# Paracoccidioides brasiliensis PADG_07615 – Cellulase domain-containing protein

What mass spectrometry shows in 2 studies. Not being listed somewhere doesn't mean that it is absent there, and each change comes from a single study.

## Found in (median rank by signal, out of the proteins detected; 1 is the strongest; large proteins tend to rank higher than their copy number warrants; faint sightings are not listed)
cultured cells; rank 37 of 1800 (1 study)
yeast cells; rank 38 of 1200 (1 study)

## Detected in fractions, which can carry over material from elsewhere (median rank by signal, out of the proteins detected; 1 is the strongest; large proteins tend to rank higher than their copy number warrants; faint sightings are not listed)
cultured cells, extracellular vesicles; rank 72 of 660 (1 study)